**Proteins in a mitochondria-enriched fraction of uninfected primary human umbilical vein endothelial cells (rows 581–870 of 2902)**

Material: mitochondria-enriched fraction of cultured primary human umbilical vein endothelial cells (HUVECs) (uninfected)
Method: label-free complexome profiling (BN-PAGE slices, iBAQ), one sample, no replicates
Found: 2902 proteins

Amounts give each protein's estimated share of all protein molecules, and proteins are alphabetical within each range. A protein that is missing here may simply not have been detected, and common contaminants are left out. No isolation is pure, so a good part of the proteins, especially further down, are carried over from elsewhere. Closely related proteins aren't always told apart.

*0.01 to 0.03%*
Symbol	Name	Usual location
ABHD10	Palmitoyl-protein thioesterase ABHD10, mitochondrial	mitochondrion
ACAA2	3-ketoacyl-CoA thiolase, mitochondrial	mitochondrion
ACLY	ATP-citrate synthase	cytoplasm and cytosol
ACTR1A	Alpha-centractin	cytoplasm and cytoskeleton
ADPGK	ADP-dependent glucokinase	secreted
ADSS2	Adenylosuccinate synthetase isozyme 2	cytoplasm and mitochondrion
AGPS	Alkyldihydroxyacetonephosphate synthase, peroxisomal	peroxisome
ALDH7A1	Alpha-aminoadipic semialdehyde dehydrogenase	cytoplasm and cytosol
ALDH9A1	4-trimethylaminobutyraldehyde dehydrogenase	cytoplasm and cytosol
ALG1	Chitobiosyldiphosphodolichol beta-mannosyltransferase	endoplasmic reticulum
ANP32A	Acidic leucine-rich nuclear phosphoprotein 32 family member A	nucleus and cytoplasm
ANP32B	Acidic leucine-rich nuclear phosphoprotein 32 family member B	nucleus and cytoplasm
ANXA11	Annexin A11	cytoplasm and melanosome
APH1A	Gamma-secretase subunit APH-1A	endoplasmic reticulum and Golgi
ARHGDIB	Rho GDP-dissociation inhibitor 2	cytoplasm and cytosol
ARL8A	ADP-ribosylation factor-like protein 8A	late endosome membrane and lysosome
ARL8B	ADP-ribosylation factor-like protein 8B	late endosome membrane and lysosome
ARPC1B	Actin-related protein 2/3 complex subunit 1B	cytoplasm and cytoskeleton
ATAD3A	ATPase family AAA domain-containing protein 3A	mitochondrion
ATP5MF	ATP synthase F(0) complex subunit f, mitochondrial	mitochondrion
ATP5MF-PTCD1	Pentatricopeptide repeat-containing protein 1, mitochondrial	
ATP6V0D1	V-type proton ATPase subunit d 1	membrane and lysosome
ATPAF2	ATP synthase mitochondrial F1 complex assembly factor 2	mitochondrion
BAX	Apoptosis regulator BAX	mitochondrion and cytoplasm
BCAT2	Branched-chain-amino-acid aminotransferase, mitochondrial	mitochondrion
BZW1	eIF5-mimic protein 2	
C1QBP	Complement component 1 Q subcomponent-binding protein, mitochondrial	mitochondrion and nucleus
CALCRL	Calcitonin gene-related peptide type 1 receptor	cell membrane
CAPZA2	F-actin-capping protein subunit alpha-2	
CD47	Leukocyte surface antigen CD47	cell membrane
CDC37	Hsp90 co-chaperone Cdc37	cytoplasm
CHP1	Calcineurin B homologous protein 1	nucleus and cytoplasm
CLIC4	Chloride intracellular channel protein 4	cytoplasm and cytoskeleton
CLU	Clusterin	secreted and cytoplasm
COX7A2L	Cytochrome c oxidase subunit 7A2-like, mitochondrial	mitochondrion
CPT1A	Carnitine O-palmitoyltransferase 1, liver isoform	mitochondrion
CRIP2	Cysteine-rich protein 2	
CRTAP	Cartilage-associated protein	secreted and extracellular space
CTNNB1	Catenin beta-1	cytoplasm and nucleus
CYP51A1	Lanosterol 14-alpha demethylase	endoplasmic reticulum and microsome membrane
DAP3	Small ribosomal subunit protein mS29	mitochondrion
DDB1	DNA damage-binding protein 1	cytoplasm and nucleus
DDX5	Probable ATP-dependent RNA helicase DDX5	nucleus and nucleolus
DECR1	2,4-dienoyl-CoA reductase [(3E)-enoyl-CoA-producing], mitochondrial	mitochondrion
DLAT	Dihydrolipoyllysine-residue acetyltransferase component of pyruvate dehydrogenase complex, mitochondrial	mitochondrion
DNAJB11	DnaJ homolog subfamily B member 11	endoplasmic reticulum
DNAJC3	DnaJ homolog subfamily C member 3	endoplasmic reticulum
DTYMK	Thymidylate kinase	
DYSF	Dysferlin	cell membrane and sarcolemma
ECE1	Endothelin-converting enzyme 1	cell membrane
ECH1	Delta(3,5)-Delta(2,4)-dienoyl-CoA isomerase, mitochondrial	mitochondrion and peroxisome
ECI1	Enoyl-CoA delta isomerase 1, mitochondrial	mitochondrion
EEA1	Early endosome antigen 1	cytoplasm and early endosome membrane
EIF2S3/EIF2S3B	Eukaryotic translation initiation factor 2 subunit 3	cytoplasm and cytosol
EIF3F	Eukaryotic translation initiation factor 3 subunit F	cytoplasm
EIF3L	Eukaryotic translation initiation factor 3 subunit L	cytoplasm
ELAVL1	ELAV-like protein 1	cytoplasm and nucleus
ERG28	Ergosterol biosynthetic protein 28 homolog	endoplasmic reticulum
ERLIN1	Erlin-1	endoplasmic reticulum
ERLIN2	Erlin-2	endoplasmic reticulum
FADS2	Acyl-CoA 6-desaturase	endoplasmic reticulum
FAM241A	Uncharacterized protein FAM241A	membrane
FASN	Fatty acid synthase	cytoplasm and melanosome
FDXR	NADPH:adrenodoxin oxidoreductase, mitochondrial	mitochondrion
FKBP10	Peptidyl-prolyl cis-trans isomerase FKBP10	endoplasmic reticulum
FKBP2	Peptidyl-prolyl cis-trans isomerase FKBP2	endoplasmic reticulum
FKBP9	Peptidyl-prolyl cis-trans isomerase FKBP9	endoplasmic reticulum
FUBP1	Far upstream element-binding protein 1	nucleus
FUNDC2	FUN14 domain-containing protein 2	mitochondrion and nucleus
FUS	RNA-binding protein FUS	nucleus
G3BP1	Ras GTPase-activating protein-binding protein 1	cytoplasm and cytosol
GARS1	Glycine--tRNA ligase	cytoplasm and cell projection
GET3	ATPase GET3	cytoplasm and endoplasmic reticulum
GFM1	Elongation factor G, mitochondrial	mitochondrion
GIMAP1	GTPase IMAP family member 1	endoplasmic reticulum and Golgi
GLG1	Golgi apparatus protein 1	Golgi and cytoplasm
GLRX5	Glutaredoxin-related protein 5, mitochondrial	mitochondrion
GLUD1/GLUD2	Glutamate dehydrogenase 1, mitochondrial	mitochondrion and endoplasmic reticulum
GNAI3	Guanine nucleotide-binding protein G(i) subunit alpha-3	cytoplasm and cell membrane
GNB4	Guanine nucleotide-binding protein subunit beta-4	
GPI	Glucose-6-phosphate isomerase	cytoplasm and secreted
GPX8	Probable glutathione peroxidase 8	membrane
GRHPR	Glyoxylate reductase/hydroxypyruvate reductase	
GSTO1	Glutathione S-transferase omega-1	cytoplasm and cytosol
HADH	Hydroxyacyl-coenzyme A dehydrogenase, mitochondrial	mitochondrion
HDLBP	Vigilin	cytoplasm and nucleus
HIBCH	3-hydroxyisobutyryl-CoA hydrolase, mitochondrial	mitochondrion
HIGD1A	HIG1 domain family member 1A, mitochondrial	mitochondrion
HIGD2A	HIG1 domain family member 2A, mitochondrial	mitochondrion
HINT2	Adenosine 5'-monophosphoramidase HINT2	mitochondrion
HK1	Hexokinase-1	mitochondrion and cytoplasm
HLA-B	HLA class I histocompatibility antigen, B alpha chain	cell membrane and endoplasmic reticulum
HMGCL	Hydroxymethylglutaryl-CoA lyase, mitochondrial	mitochondrion and peroxisome
HNRNPH3	Heterogeneous nuclear ribonucleoprotein H3	nucleus
HNRNPM	Heterogeneous nuclear ribonucleoprotein M	nucleus and nucleolus
HNRNPR	Heterogeneous nuclear ribonucleoprotein R	nucleus and microsome
HSD17B4	Peroxisomal multifunctional enzyme type 2	peroxisome
HSPA1B/HSPA1A	Heat shock 70 kDa protein 1B	cytoplasm and cytoskeleton
HSPA4	Heat shock 70 kDa protein 4	cytoplasm
IDH3B	Isocitrate dehydrogenase [NAD] subunit beta, mitochondrial	mitochondrion
IDH3G	Isocitrate dehydrogenase [NAD] subunit gamma, mitochondrial	mitochondrion
IKBIP	Inhibitor of nuclear factor kappa-B kinase-interacting protein	endoplasmic reticulum
IMPDH2	Inosine-5'-monophosphate dehydrogenase 2	cytoplasm and nucleus
IQGAP1	Ras GTPase-activating-like protein IQGAP1	cell membrane and nucleus
ITGA3	Integrin alpha-3	cell membrane and cell projection
ITGAV	Integrin alpha-V	cell membrane and cell junction
ITGB3	Integrin beta-3	cell membrane and cell projection
JAM3	Junctional adhesion molecule C	cell membrane and cell junction
KARS1	Lysine--tRNA ligase	cytoplasm and cytosol
KCTD12	BTB/POZ domain-containing protein KCTD12	presynaptic cell membrane and postsynaptic cell membrane
KHDRBS1	KH domain-containing, RNA-binding, signal transduction-associated protein 1	nucleus and cytoplasm
KHSRP	Far upstream element-binding protein 2	nucleus and cytoplasm
KRT87P	Putative keratin-87 protein	
KTN1	Kinectin	endoplasmic reticulum
LAMP2	Lysosome-associated membrane glycoprotein 2	lysosome and endosome membrane
LMNA	Prelamin-A/C	nucleus and nucleoplasm
LPCAT2	Lysophosphatidylcholine acyltransferase 2	endoplasmic reticulum and Golgi
LSM6	U6 snRNA-associated Sm-like protein LSm6	cytoplasm and nucleus
LYRM7	Complex III assembly factor LYRM7	mitochondrion
LYZ	Lysozyme C	secreted
M6PR	Cation-dependent mannose-6-phosphate receptor	lysosome
MARCHF5	E3 ubiquitin-protein ligase MARCHF5	mitochondrion and endoplasmic reticulum
MARCKS	Myristoylated alanine-rich C-kinase substrate	cell membrane and cytoplasm
MAT2A	S-adenosylmethionine synthase isoform type-2	
MBOAT7	Membrane-bound acylglycerophosphatidylinositol O-acyltransferase MBOAT7	endoplasmic reticulum
MCU	Calcium uniporter protein, mitochondrial	mitochondrion
MESD	LRP chaperone MESD	endoplasmic reticulum
MGST3	Glutathione S-transferase 3, mitochondrial	mitochondrion
MICOS10	MICOS complex subunit MIC10	mitochondrion
MKKS	Alternative protein MKKS	
MMP14	Matrix metalloproteinase-14	cell membrane and melanosome
MPST	3-mercaptopyruvate sulfurtransferase	cytoplasm and mitochondrion
MRPL10	Large ribosomal subunit protein uL10m	mitochondrion
MRPL13	Large ribosomal subunit protein uL13m	mitochondrion
MRPL14	Large ribosomal subunit protein uL14m	mitochondrion
MRPL17	Large ribosomal subunit protein bL17m	mitochondrion
MRPL19	Large ribosomal subunit protein bL19m	mitochondrion
MRPL24	Large ribosomal subunit protein uL24m	mitochondrion
MRPL27	Large ribosomal subunit protein bL27m	mitochondrion
MRPL32	Large ribosomal subunit protein bL32m	mitochondrion
MRPL37	Large ribosomal subunit protein mL37	mitochondrion
MRPL39	Large ribosomal subunit protein mL39	mitochondrion
MRPL41	Large ribosomal subunit protein mL41	mitochondrion
MRPL48	Large ribosomal subunit protein mL48	mitochondrion
MRPL49	Large ribosomal subunit protein mL49	mitochondrion
MRPL54	Large ribosomal subunit protein mL54	mitochondrion
MRPS17	Small ribosomal subunit protein uS17m	mitochondrion
MRPS18B	Small ribosomal subunit protein mS40	mitochondrion
MRPS24	Small ribosomal subunit protein uS3m	mitochondrion
MRPS27	Small ribosomal subunit protein mS27	cytoplasm and mitochondrion
MRPS30	Large ribosomal subunit protein mL65	mitochondrion
MRPS34	Small ribosomal subunit protein mS34	mitochondrion
MRPS7	Small ribosomal subunit protein uS7m	mitochondrion
MSMO1	Methylsterol monooxygenase 1	endoplasmic reticulum
MT-ATP8	ATP synthase F(0) complex subunit 8	mitochondrion
MT-ND5	NADH-ubiquinone oxidoreductase chain 5	mitochondrion
MTCH1	Mitochondrial carrier homolog 1	mitochondrion
MTDH	Protein LYRIC	endoplasmic reticulum and nucleus
MTHFD1L	Monofunctional C1-tetrahydrofolate synthase, mitochondrial	mitochondrion
MTX2	Metaxin-2	mitochondrion
NAP1L1	Nucleosome assembly protein 1 like 1	
NDUFA2	NADH dehydrogenase [ubiquinone] 1 alpha subcomplex subunit 2	mitochondrion
NDUFA5	NADH dehydrogenase [ubiquinone] 1 alpha subcomplex subunit 5	mitochondrion
NDUFA8	NADH dehydrogenase [ubiquinone] 1 alpha subcomplex subunit 8	mitochondrion
NDUFA9	NADH dehydrogenase [ubiquinone] 1 alpha subcomplex subunit 9, mitochondrial	mitochondrion
NDUFAB1	Acyl carrier protein, mitochondrial	mitochondrion
NDUFAF3	NADH dehydrogenase [ubiquinone] 1 alpha subcomplex assembly factor 3	nucleus and mitochondrion
NDUFB1	NADH dehydrogenase [ubiquinone] 1 beta subcomplex subunit 1	mitochondrion
NDUFB5	NADH dehydrogenase [ubiquinone] 1 beta subcomplex subunit 5, mitochondrial	mitochondrion
NDUFB6	NADH dehydrogenase [ubiquinone] 1 beta subcomplex subunit 6	mitochondrion
NDUFB7	NADH dehydrogenase [ubiquinone] 1 beta subcomplex subunit 7	mitochondrion
NDUFB9	NADH dehydrogenase [ubiquinone] 1 beta subcomplex subunit 9	mitochondrion
NDUFS6	NADH dehydrogenase [ubiquinone] iron-sulfur protein 6, mitochondrial	mitochondrion
NECTIN2	Nectin-2	cell membrane
NHERF2	Na(+)/H(+) exchange regulatory cofactor NHE-RF2	endomembrane system and nucleus
NLN	Neurolysin, mitochondrial	mitochondrion and cytoplasm
NME3	Nucleoside diphosphate kinase 3	mitochondrion and cytoplasm
NOMO2/NOMO3	BOS complex subunit NOMO2	endoplasmic reticulum
NOS3	Nitric oxide synthase 3	cell membrane and membrane
NUDC	Nuclear migration protein nudC	cytoplasm and cytoskeleton
OSTC	Oligosaccharyltransferase complex subunit OSTC	endoplasmic reticulum and membrane
PA2G4	Proliferation-associated protein 2G4	cytoplasm and nucleus
PARK7	Parkinson disease protein 7	cell membrane and cytoplasm
PCBP1	Poly(rC)-binding protein 1	nucleus and cytoplasm
PCNA	Proliferating cell nuclear antigen	nucleus
PDCD6IP	Programmed cell death 6-interacting protein	cytoplasm and cytosol
PFKP	ATP-dependent 6-phosphofructokinase, platelet type	cytoplasm
PFN1	Profilin-1	cytoplasm and cytoskeleton
PGRMC1	Membrane-associated progesterone receptor component 1	microsome membrane and smooth endoplasmic reticulum membrane
PIGK	GPI-anchor transamidase	endoplasmic reticulum
PIGT	GPI-anchor transamidase component PIGT	endoplasmic reticulum
PLAUR	Urokinase plasminogen activator surface receptor	cell membrane and cell projection
PLOD1	Procollagen-lysine,2-oxoglutarate 5-dioxygenase 1	rough endoplasmic reticulum membrane
PLSCR3	Phospholipid scramblase 3	mitochondrion and nucleus
PODXL	Podocalyxin	apical cell membrane and cell projection
POR	NADPH--cytochrome P450 reductase	endoplasmic reticulum
PPA2	Inorganic pyrophosphatase 2, mitochondrial	mitochondrion
PPP1CA	Serine/threonine-protein phosphatase PP1-alpha catalytic subunit	cytoplasm and nucleus
PPP2R1A	Serine/threonine-protein phosphatase 2A 65 kDa regulatory subunit A alpha isoform	cytoplasm and nucleus
PPT1	Palmitoyl-protein thioesterase 1	lysosome and secreted
PRAF2	PRA1 family protein 2	endosome membrane
PRDX6	Peroxiredoxin-6	cytoplasm and lysosome
PROCR	Endothelial protein C receptor	membrane
PSMB7	Proteasome subunit beta type-7	cytoplasm and nucleus
PSMC1	26S proteasome regulatory subunit 4	cytoplasm and nucleus
PSMC4	26S proteasome regulatory subunit 6B	cytoplasm and nucleus
PSMD12	26S proteasome non-ATPase regulatory subunit 12	
PSMD14	26S proteasome non-ATPase regulatory subunit 14	
PSMD2	26S proteasome non-ATPase regulatory subunit 2	
PSMD6	26S proteasome non-ATPase regulatory subunit 6	
PSMD7	26S proteasome non-ATPase regulatory subunit 7	
PSMD8	26S proteasome non-ATPase regulatory subunit 8	
PSME1	Proteasome activator complex subunit 1	
PSME2	Proteasome activator complex subunit 2	
PSME3	Proteasome activator complex subunit 3	nucleus and cytoplasm
PTGES2	Prostaglandin E synthase 2	Golgi and cytoplasm
PTPN1	Tyrosine-protein phosphatase non-receptor type 1	endoplasmic reticulum
PVR	Poliovirus receptor	cell membrane and secreted
PYCR1	Pyrroline-5-carboxylate reductase 1, mitochondrial	mitochondrion
RAB18	Ras-related protein Rab-18	endoplasmic reticulum and Golgi
RAB27A	Ras-related protein Rab-27A	membrane and melanosome
RAB32	Ras-related protein Rab-32	mitochondrion and cytoplasmic vesicle
RAB35	Ras-related protein Rab-35	cell membrane and membrane
RAB3D	Ras-related protein Rab-3D	cell membrane
RAB5A	Ras-related protein Rab-5A	cell membrane and early endosome membrane
RANGAP1	Ran GTPase-activating protein 1	cytoplasm and nucleus
RARS1	Arginine--tRNA ligase, cytoplasmic	cytoplasm and cytosol
RBBP4	Histone-binding protein RBBP4	nucleus and chromosome
RBM3	RNA-binding protein 3	nucleus and cytoplasm
REEP5	Receptor expression-enhancing protein 5	endoplasmic reticulum and sarcoplasmic reticulum membrane
RER1	Protein RER1	Golgi
REXO2	Oligoribonuclease, mitochondrial	mitochondrion and cytoplasm
RHOB	Rho-related GTP-binding protein RhoB	late endosome membrane and cell membrane
RPL22L1	Ribosomal protein eL22-like	
RPL28	Large ribosomal subunit protein eL28	cytoplasm
RPL35A	Large ribosomal subunit protein eL33	cytoplasm
RPL4	Large ribosomal subunit protein uL4	cytoplasm
RPLP1	Large ribosomal subunit protein P1	
RPS17	Small ribosomal subunit protein eS17	cytoplasm and nucleus
RRAS	Ras-related protein R-Ras	cell membrane
RUVBL1	RuvB-like 1	nucleus and nucleoplasm
RUVBL2	RuvB-like 2	nucleus and nucleoplasm
S100A6	Protein S100-A6	nucleus and cytoplasm
SCAMP2	Secretory carrier-associated membrane protein 2	Golgi and recycling endosome membrane
SCARB2	Lysosome membrane protein 2	lysosome
SEC62	Translocation protein SEC62	endoplasmic reticulum
SEPTIN11	Septin-11	cytoplasm and cytoskeleton
SEPTIN2	Septin-2	cytoplasm and cytoskeleton
SEPTIN7	Septin-7	cytoplasm and chromosome
SERBP1	SERPINE1 mRNA-binding protein 1	cytoplasm and nucleus
SFPQ	Splicing factor, proline- and glutamine-rich	nucleus and cytoplasm
SLC1A5	Neutral amino acid transporter B(0)	cell membrane and melanosome
SLC25A13	Electrogenic aspartate/glutamate antiporter SLC25A13, mitochondrial	mitochondrion
SLC25A22	Mitochondrial glutamate carrier 1	mitochondrion
SLC2A1	Solute carrier family 2, facilitated glucose transporter member 1	cell membrane and melanosome
SLC3A2	Amino acid transporter heavy chain SLC3A2	apical cell membrane and cell membrane
SNRPE	Small nuclear ribonucleoprotein E	cytoplasm and cytosol
SPRYD4	SPRY domain-containing protein 4	
SPTLC2	Serine palmitoyltransferase 2	endoplasmic reticulum
SRI	Sorcin	cytoplasm and sarcoplasmic reticulum membrane
SRSF2/SRSF8	Serine/arginine-rich splicing factor 2	nucleus and nucleoplasm
SRSF7	Serine/arginine-rich splicing factor 7	nucleus and cytoplasm
STMN1	Stathmin	cytoplasm and cytoskeleton
STOM	Stomatin	cell membrane and cytoplasm
SURF4	Surfeit locus protein 4	endoplasmic reticulum and Golgi
SYNJ2BP	Synaptojanin-2-binding protein	mitochondrion
SYPL1	Synaptophysin like 1	
TACO1	Translational activator of cytochrome c oxidase 1	mitochondrion
TBRG4	FAST kinase domain-containing protein 4	mitochondrion
TFRC	Transferrin receptor protein 1	cell membrane and melanosome
THEM6	Protein THEM6	secreted
TIMM44	Mitochondrial import inner membrane translocase subunit TIM44	mitochondrion
TM9SF3	Transmembrane 9 superfamily member 3	membrane
TM9SF4	Transmembrane 9 superfamily member 4	membrane and Golgi
TMED1	Transmembrane emp24 domain-containing protein 1	cell membrane and endoplasmic reticulum
TMED5	Transmembrane emp24 domain-containing protein 5	endoplasmic reticulum and Golgi
TMEM126A	Transmembrane protein 126A	mitochondrion
TMEM65	Transmembrane protein 65	cell membrane and mitochondrion
TMEM70	Transmembrane protein 70, mitochondrial	mitochondrion
TOMM22	Mitochondrial import receptor subunit TOM22 homolog	mitochondrion
TP53I11	Tumor protein p53-inducible protein 11	
TRIM28	Transcription intermediary factor 1-beta	nucleus
TSN	Translin	cytoplasm and nucleus
TSPAN13	Tetraspanin-13	membrane
TUBB6	Tubulin beta-6 chain	cytoplasm and cytoskeleton
UBE2L3	Ubiquitin-conjugating enzyme E2 L3	nucleus and cytoplasm
UBE2N/UBE2NL	Ubiquitin-conjugating enzyme E2 N	nucleus and cytoplasm
UCHL1	Ubiquitin carboxyl-terminal hydrolase isozyme L1	cytoplasm and endoplasmic reticulum
VAMP5	Vesicle-associated membrane protein 5	cell membrane and endomembrane system
VWF	von Willebrand factor	secreted and extracellular space